== Gallus gallus MRC2, Uncharacterized protein ==

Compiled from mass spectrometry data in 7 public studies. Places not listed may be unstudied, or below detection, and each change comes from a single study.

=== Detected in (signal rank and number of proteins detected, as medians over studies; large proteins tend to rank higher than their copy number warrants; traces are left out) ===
bursa of Fabricius (Gallus gallus with Reticuloendotheliosis virus); rank 710 of 5600 (1 study)
embryonic fibroblasts; rank 800 of 2300 (1 study)
chondrogenic micromass culture; rank 1600 of 5900 (1 study)
midbrain; rank 3100 of 5800 (1 study)
brain; rank 3900 of 6300 (1 study)

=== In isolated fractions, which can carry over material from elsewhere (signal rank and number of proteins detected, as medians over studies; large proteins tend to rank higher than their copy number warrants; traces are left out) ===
pectoralis major muscle, sarcoplasmic reticulum; rank 160 of 1700 (1 study)

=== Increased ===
day 6 vs day 1 of chondrogenic culture — chondrogenic micromass cultures from chicken embryonic limb bud chondroprogenitor cells — 3.1x (n=3)

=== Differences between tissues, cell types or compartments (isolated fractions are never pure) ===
migrasomes (collagen) vs cell body — Gallus gallus embryo cells — 5.3x higher (n=3)